# FAM107B, Family with sequence similarity 107 member B, Chlorocebus sabaeus [A0A0D9RKV9]

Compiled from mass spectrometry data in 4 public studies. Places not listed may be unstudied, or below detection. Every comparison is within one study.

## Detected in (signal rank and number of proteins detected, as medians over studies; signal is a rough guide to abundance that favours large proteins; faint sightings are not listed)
- Vero E6 cells (Chlorocebus sabaeus with Severe acute respiratory syndrome coronavirus 2); #1400 of 4400 (3 studies, 1100 to 2800)
- Vero E6 cells; #2300 of 6100 (1 study)
- COS-7 cells; #4400 of 7900 (1 study)